# Ovis aries JEQ12_000959 Farnesyl pyrophosphate synthase

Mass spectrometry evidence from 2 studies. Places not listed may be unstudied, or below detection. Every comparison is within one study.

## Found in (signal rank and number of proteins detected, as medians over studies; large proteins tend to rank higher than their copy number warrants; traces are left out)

liver; rank 400 of 4800 (1 study)

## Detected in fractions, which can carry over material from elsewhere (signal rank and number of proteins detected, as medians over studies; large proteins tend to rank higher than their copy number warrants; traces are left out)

amniotic epithelial cells, microvesicle-depleted culture medium; rank 390 of 2100 (1 study)
amniotic epithelial cells, culture medium; rank 560 of 2400 (1 study)